**Proteins of CD9-captured extracellular vesicles from Zika virus-infected human umbilical vein endothelial cells (1 to 220 of 661)**

Human umbilical vein endothelial cells (HUVEC) were infected with Zika virus, a mosquito-borne flavivirus. Four hours after infection the medium was replaced with medium containing EV-depleted serum, and the culture supernatant was collected three days later. Extracellular vesicles were cleared of cells, debris and large vesicles, pelleted by ultracentrifugation, then captured on anti-CD9 antibody beads and released with a CD9 extracellular loop fragment.

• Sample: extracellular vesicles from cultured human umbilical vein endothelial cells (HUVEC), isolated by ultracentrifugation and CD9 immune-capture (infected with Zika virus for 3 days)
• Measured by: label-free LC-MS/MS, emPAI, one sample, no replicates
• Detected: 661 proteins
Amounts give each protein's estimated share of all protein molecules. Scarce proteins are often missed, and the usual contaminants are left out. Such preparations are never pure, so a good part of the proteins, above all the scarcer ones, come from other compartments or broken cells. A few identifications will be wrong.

rank	gene	description	organism	share (%)
1	ACTB	Actin, cytoplasmic 1	Homo sapiens	10
2	CFL1	Cofilin-1	Homo sapiens	4.6
3	ANXA2	Annexin A2	Homo sapiens	2.6
4	PDCD6	Programmed cell death protein 6	Homo sapiens	2.1
5	ACTG1	Actin, cytoplasmic 2	Homo sapiens	1.7
6	MSN	Moesin	Homo sapiens	1.6
7	RAC1	Ras-related C3 botulinum toxin substrate 1	Homo sapiens	1.6
8	FKBP1A	Peptidyl-prolyl cis-trans isomerase FKBP1A	Homo sapiens	1.3
9	EZR	Ezrin	Homo sapiens	1.2
10	PFN1	Profilin-1	Homo sapiens	1.2
11	TUBA1B	Tubulin alpha-1B chain	Homo sapiens	1.2
12	HSPA8	Heat shock cognate 71 kDa protein	Homo sapiens	1.1
13	TUBA1A	Tubulin alpha-1A chain	Homo sapiens	0.94
14	EIF5A	Eukaryotic translation initiation factor 5A-1	Homo sapiens	0.91
15	GAPDH	Glyceraldehyde-3-phosphate dehydrogenase	Homo sapiens	0.87
16	TUBB	Tubulin beta chain	Homo sapiens	0.85
17	ANXA11	Annexin A11	Homo sapiens	0.77
18	TUBB4B	Tubulin beta-4B chain	Homo sapiens	0.76
19	B2M	Beta-2-microglobulin	Homo sapiens	0.68
20	TUBB3	Tubulin beta-3 chain	Homo sapiens	0.68
21	S100A10	Protein S100-A10	Homo sapiens	0.68
22	YWHAE	14-3-3 protein epsilon	Homo sapiens	0.68
23	H4C1	Histone H4	Homo sapiens	0.68
24	CETN2	Centrin-2	Homo sapiens	0.68
25	ARF3	ADP-ribosylation factor 3	Homo sapiens	0.68
26	FABP5	Fatty acid-binding protein 5	Homo sapiens	0.68
27	S100A13	Protein S100-A13	Homo sapiens	0.68
28	CD59	CD59 glycoprotein	Homo sapiens	0.68
29	NME1	Nucleoside diphosphate kinase A	Homo sapiens	0.68
30	TPI1	Triosephosphate isomerase	Homo sapiens	0.6
31	CLIC4	Chloride intracellular channel protein 4	Homo sapiens	0.59
32	IST1	IST1 homolog	Homo sapiens	0.59
33	GNB1	Guanine nucleotide-binding protein G(I)/G(S)/G(T) subunit beta-1	Homo sapiens	0.58
34	ENO1	Alpha-enolase	Homo sapiens	0.57
35	TUBA1C	Tubulin alpha chain	Homo sapiens	0.57
36	VPS28	Vacuolar protein sorting-associated protein 28 homolog	Homo sapiens	0.57
37	PRDX1	Peroxiredoxin-1	Homo sapiens	0.57
38	VTA1	Vacuolar protein sorting-associated protein VTA1 homolog	Homo sapiens	0.56
39	RHOA	Transforming protein RhoA	Homo sapiens	0.56
40	HSP90AB1	Heat shock protein HSP 90-beta	Homo sapiens	0.54
41	ARF6	ADP-ribosylation factor 6	Homo sapiens	0.51
42	GNB2	Guanine nucleotide-binding protein G(I)/G(S)/G(T) subunit beta-2	Homo sapiens	0.49
43	RDX	Radixin	Homo sapiens	0.49
44	TXN	Thioredoxin	Homo sapiens	0.47
45	LDHB	L-lactate dehydrogenase B chain	Homo sapiens	0.47
46	HSP90AA1	Heat shock protein HSP 90-alpha	Homo sapiens	0.47
47	ACTN4	Alpha-actinin-4	Homo sapiens	0.45
48	PKM	Pyruvate kinase PKM	Homo sapiens	0.45
49	PDCD6IP	Programmed cell death 6-interacting protein	Homo sapiens	0.45
50	S100A16	Protein S100-A16	Homo sapiens	0.44
51	CHMP2A	Charged multivesicular body protein 2a	Homo sapiens	0.44
52	CLIC1	Chloride intracellular channel protein 1	Homo sapiens	0.43
53	GNG12	Guanine nucleotide-binding protein G(I)/G(S)/G(O) subunit gamma-12	Homo sapiens	0.4
54	CDC42	Cell division control protein 42 homolog	Homo sapiens	0.4
55	PPIA	Peptidyl-prolyl cis-trans isomerase A	Homo sapiens	0.39
56	TAGLN2	Transgelin-2	Homo sapiens	0.39
57	LGALS1	Galectin-1	Homo sapiens	0.38
58	ARF4	ADP-ribosylation factor 4	Homo sapiens	0.37
59	GNAI2	Guanine nucleotide-binding protein G(i) subunit alpha-2	Homo sapiens	0.36
60	EEF1A1	Elongation factor 1-alpha 1	Homo sapiens	0.36
61	LDHA	L-lactate dehydrogenase A chain	Homo sapiens	0.36
62	EIF4A1	Eukaryotic initiation factor 4A-I	Homo sapiens	0.35
63	CHMP5	Charged multivesicular body protein 5	Homo sapiens	0.35
64	EHD1	EH domain-containing protein 1	Homo sapiens	0.34
65	ANXA4	Annexin A4	Homo sapiens	0.34
66	TSG101	Tumor susceptibility gene 101 protein	Homo sapiens	0.34
67	CALM2	Calmodulin-2	Homo sapiens	0.33
68	RPS27A	Ubiquitin-ribosomal protein eS31 fusion protein	Homo sapiens	0.33
69	CLTC	Clathrin heavy chain	Homo sapiens	0.32
70	RPS11	Small ribosomal subunit protein uS17	Homo sapiens	0.3
71	CHMP4A	Charged multivesicular body protein 4a	Homo sapiens	0.3
72	YWHAZ	14-3-3 protein zeta/delta	Homo sapiens	0.29
73	ITGB1	Integrin beta-1	Homo sapiens	0.28
74	ACTN1	Alpha-actinin-1	Homo sapiens	0.28
75	PGK1	Phosphoglycerate kinase 1	Homo sapiens	0.28
76	HLA-A	HLA class I histocompatibility antigen, A alpha chain	Homo sapiens	0.28
77	BROX	BRO1 domain-containing protein BROX	Homo sapiens	0.28
78	ANXA1	Annexin A1	Homo sapiens	0.28
79	SRI	Sorcin	Homo sapiens	0.28
80	CSTB	Cystatin-B	Homo sapiens	0.28
81	TGM2	Protein-glutamine gamma-glutamyltransferase 2	Homo sapiens	0.26
82	MITD1	MIT domain-containing protein 1	Homo sapiens	0.26
83	CHMP4B	Charged multivesicular body protein 4b	Homo sapiens	0.26
84	EEF1A2	Elongation factor 1-alpha 2	Homo sapiens	0.26
85	CRIP2	Cysteine-rich protein 2	Homo sapiens	0.25
86	HSPA1B	Heat shock 70 kDa protein 1B	Homo sapiens	0.25
87	GNAI3	Guanine nucleotide-binding protein G(i) subunit alpha-3	Homo sapiens	0.25
88	ACTBL2	Beta-actin-like protein 2	Homo sapiens	0.24
89	GDI2	Rab GDP dissociation inhibitor beta	Homo sapiens	0.24
90	ANXA5	Annexin A5	Homo sapiens	0.24
91	WDR1	WD repeat-containing protein 1	Homo sapiens	0.24
92	CFL2	Cofilin-2	Homo sapiens	0.24
93	ARF5	ADP-ribosylation factor 5	Homo sapiens	0.24
94	SFN	14-3-3 protein sigma	Homo sapiens	0.23
95	ALDOA	Fructose-bisphosphate aldolase	Homo sapiens	0.23
96	GPRC5A	Retinoic acid-induced protein 3	Homo sapiens	0.23
97	SH3BGRL3	SH3 domain-binding glutamic acid-rich-like protein 3	Homo sapiens	0.23
98	CHMP1A	Charged multivesicular body protein 1a	Homo sapiens	0.23
99	DNAJA1	DnaJ homolog subfamily A member 1	Homo sapiens	0.22
100	TUBB6	Tubulin beta-6 chain	Homo sapiens	0.22
101	ANXA6	Annexin A6	Homo sapiens	0.21
102	CPNE2	Copine-2	Homo sapiens	0.21
103	S100A11	Protein S100-A11	Homo sapiens	0.21
104	CD82	CD82 antigen	Homo sapiens	0.21
105	STAMBP	STAM-binding protein	Homo sapiens	0.2
106	ARPC2	Actin-related protein 2/3 complex subunit 2	Homo sapiens	0.2
107	EEF2	Elongation factor 2	Homo sapiens	0.2
108	VPS4B	Vacuolar protein sorting-associated protein 4B	Homo sapiens	0.19
109	AGRN	Agrin	Homo sapiens	0.19
110	PPP1CA	Serine/threonine-protein phosphatase PP1-alpha catalytic subunit	Homo sapiens	0.19
111	PEX5	cDNA FLJ56404, highly similar to Peroxisomal targeting signal 1 receptor	Homo sapiens	0.19
112	CPNE8	Copine-8	Homo sapiens	0.19
113	NNMT	Nicotinamide N-methyltransferase	Homo sapiens	0.19
114	CHMP3	Charged multivesicular body protein 3	Homo sapiens	0.19
115	BASP1	Brain acid soluble protein 1	Homo sapiens	0.19
116	VPS4A	Vacuolar protein sorting-associated protein 4A	Homo sapiens	0.18
117	YWHAB	14-3-3 protein beta/alpha	Homo sapiens	0.18
118	MYL6	cDNA FLJ56329, highly similar to Myosin light polypeptide 6	Homo sapiens	0.18
119	VAT1	Synaptic vesicle membrane protein VAT-1 homolog	Homo sapiens	0.18
120	IQGAP1	Ras GTPase-activating-like protein IQGAP1	Homo sapiens	0.18
121	RPS3	Small ribosomal subunit protein uS3	Homo sapiens	0.18
122	TPM3	Epididymis luminal protein 189	Homo sapiens	0.18
123	MYO1C	Unconventional myosin-Ic	Homo sapiens	0.17
124	CAPZA1	F-actin-capping protein subunit alpha-1	Homo sapiens	0.16
125	ABRACL	Costars family protein ABRACL	Homo sapiens	0.16
126	ARPC3	Actin-related protein 2/3 complex subunit 3	Homo sapiens	0.16
127	GLO1	Lactoylglutathione lyase	Homo sapiens	0.16
128	RPS4X	Small ribosomal subunit protein eS4, X isoform	Homo sapiens	0.16
129	BSG	Basigin	Homo sapiens	0.16
130	PPP1CB	Serine/threonine-protein phosphatase PP1-beta catalytic subunit	Homo sapiens	0.16
131	TMSB4X	Thymosin beta-4	Homo sapiens	0.16
132	PTGES3	Prostaglandin E synthase 3	Homo sapiens	0.16
133	CD109	CD109 antigen	Homo sapiens	0.16
134	ITGA3	Integrin alpha-3	Homo sapiens	0.16
135	RACK1	Small ribosomal subunit protein RACK1	Homo sapiens	0.16
136	PLCB3	1-phosphatidylinositol 4,5-bisphosphate phosphodiesterase beta-3	Homo sapiens	0.16
137	ACTR3	Actin-related protein 3	Homo sapiens	0.15
138	NME1-NME2	Nucleoside diphosphate kinase	Homo sapiens	0.15
139	RAB10	Ras-related protein Rab-10	Homo sapiens	0.15
140	VIM	Vimentin	Homo sapiens	0.15
141	CPNE3	Copine-3	Homo sapiens	0.15
142	PGAM1	Phosphoglycerate mutase 1	Homo sapiens	0.15
143	NQO1	NAD(P)H dehydrogenase [quinone] 1	Homo sapiens	0.14
144	DSTN	Destrin	Homo sapiens	0.14
145	NT5E	5'-nucleotidase	Homo sapiens	0.14
146	NRAS	GTPase NRas	Homo sapiens	0.14
147	VPS37C	Vacuolar protein sorting-associated protein 37C	Homo sapiens	0.14
148	CAPZB	Capping protein (Actin filament) muscle Z-line, beta, isoform CRA_d	Homo sapiens	0.14
149	NHERF1	Na(+)/H(+) exchange regulatory cofactor NHE-RF1	Homo sapiens	0.14
150	CHMP4C	Charged multivesicular body protein 4c	Homo sapiens	0.14
151	SDC4	Syndecan-4	Homo sapiens	0.14
152	RPL18	60S ribosomal protein L18	Homo sapiens	0.14
153	ARHGDIA	Rho GDP-dissociation inhibitor 1	Homo sapiens	0.13
154	PRDX6	Peroxiredoxin-6	Homo sapiens	0.13
155	RAB11B	Ras-related protein Rab-11B	Homo sapiens	0.13
156	PADI2	Protein-arginine deiminase type-2	Homo sapiens	0.13
157	ICAM1	Intercellular adhesion molecule 1	Homo sapiens	0.13
158	CSRP1	Cysteine and glycine-rich protein 1	Homo sapiens	0.13
159	RPS12	Small ribosomal subunit protein eS12	Homo sapiens	0.13
160	TBCA	Tubulin-specific chaperone A	Homo sapiens	0.13
161	PACSIN2	Protein kinase C and casein kinase substrate in neurons protein 2	Homo sapiens	0.13
162	CORO1C	Coronin-1C	Homo sapiens	0.13
163	HNRNPA2B1	Heterogeneous nuclear ribonucleoproteins A2/B1	Homo sapiens	0.12
164	GNAI1	Guanine nucleotide-binding protein G(i) subunit alpha-1	Homo sapiens	0.12
165	PEBP1	Phosphatidylethanolamine-binding protein 1	Homo sapiens	0.12
166	RHOG	Rho-related GTP-binding protein RhoG	Homo sapiens	0.12
167	RAP1B	Ras-related protein Rap-1b	Homo sapiens	0.12
168	PLSCR3	Phospholipid scramblase 3	Homo sapiens	0.12
169	RPS16	Small ribosomal subunit protein uS9	Homo sapiens	0.12
170	RAB7A	Ras-related protein Rab-7a	Homo sapiens	0.12
171	ACTR2	Actin-related protein 2	Homo sapiens	0.12
172	IGSF8	Immunoglobulin superfamily member 8	Homo sapiens	0.11
173	RPL7A	Large ribosomal subunit protein eL8	Homo sapiens	0.11
174	CD81	Tetraspanin	Homo sapiens	0.11
175	COTL1	Coactosin-like protein	Homo sapiens	0.11
176	MOB1B	MOB kinase activator 1B	Homo sapiens	0.11
177	PEF1	Peflin	Homo sapiens	0.11
178	CTTN	Src substrate cortactin	Homo sapiens	0.11
179	ATP1A1	Sodium/potassium-transporting ATPase subunit alpha-1	Homo sapiens	0.11
180	CD70	CD70 antigen	Homo sapiens	0.11
181	RPL10	Large ribosomal subunit protein uL16	Homo sapiens	0.11
182	KRT8	Keratin, type II cytoskeletal 8	Homo sapiens	0.11
183	UBE2L3	Ubiquitin-conjugating enzyme E2 L3	Homo sapiens	0.1
184	H3-7	Histone H3-7	Homo sapiens	0.1
185	ANXA3	Annexin A3	Homo sapiens	0.1
186	ADAM10	Disintegrin and metalloproteinase domain-containing protein 10	Homo sapiens	0.1
187	TPT1	Translationally-controlled tumor protein	Homo sapiens	0.1
188	A0A0U1RRH7	Histone H2A	Homo sapiens	0.1
189	HRAS	GTPase HRas	Homo sapiens	0.1
190	STIP1	Stress-induced-phosphoprotein 1	Homo sapiens	0.1
191	RAN	GTP-binding nuclear protein Ran	Homo sapiens	0.1
192	KRAS	GTPase KRas	Homo sapiens	0.1
193	RAB1B	Ras-related protein Rab-1B	Homo sapiens	0.095
194	HNRNPA1	Heterogeneous nuclear ribonucleoprotein A1	Homo sapiens	0.094
195	PCBP2	Poly(rC)-binding protein 2	Homo sapiens	0.094
196	ANXA7	Annexin A7	Homo sapiens	0.093
197	EGFR	Epidermal growth factor receptor	Homo sapiens	0.09
198	GRB2	Growth factor receptor-bound protein 2	Homo sapiens	0.088
199	RPS26	Small ribosomal subunit protein eS26	Homo sapiens	0.088
200	CLTA	Clathrin light chain	Homo sapiens	0.088
201	MAPRE1	Microtubule-associated protein RP/EB family member 1	Homo sapiens	0.088
202	MYL12A	Myosin regulatory light chain 12A	Homo sapiens	0.088
203	YWHAQ	14-3-3 protein theta	Homo sapiens	0.088
204	GDI1	Rab GDP dissociation inhibitor alpha	Homo sapiens	0.088
205	HLA-B	HLA class I histocompatibility antigen, B alpha chain	Homo sapiens	0.088
206	SNRPD3	Small nuclear ribonucleoprotein Sm D3	Homo sapiens	0.088
207	TXNDC17	Thioredoxin domain-containing protein 17	Homo sapiens	0.088
208	DNAJA2	DnaJ homolog subfamily A member 2	Homo sapiens	0.088
209	PCBP1	Poly(rC)-binding protein 1	Homo sapiens	0.088
210	A0A1D6XWI9	Genome polyprotein	Zika virus	0.085
211	CDCP1	CUB domain-containing protein 1	Homo sapiens	0.085
212	AHCY	Adenosylhomocysteinase	Homo sapiens	0.083
213	RPS2	Small ribosomal subunit protein uS5	Homo sapiens	0.082
214	SDCBP	Syndecan binding protein (Syntenin), isoform CRA_a	Homo sapiens	0.081
215	RPS3A	Small ribosomal subunit protein eS1	Homo sapiens	0.081
216	CNN2	Calponin	Homo sapiens	0.081
217	HSD17B10	3-hydroxyacyl-CoA dehydrogenase type-2	Homo sapiens	0.08
218	GNB4	Guanine nucleotide-binding protein subunit beta-4	Homo sapiens	0.08
219	CNP	2',3'-cyclic-nucleotide 3'-phosphodiesterase	Homo sapiens	0.08
220	RAB3B	Ras-related protein Rab-3B	Homo sapiens	0.08

Actin and its regulator cofilin-1 rank highest, alongside annexins, profilin-1 and the ezrin–radixin–moesin proteins that link membrane to cortex. ESCRT-associated proteins typical of exosome biogenesis are present, including ALIX (PDCD6IP), its partner PDCD6, VPS28, VTA1 and IST1. The database search covered human proteins only, so Zika virus proteins could not be identified.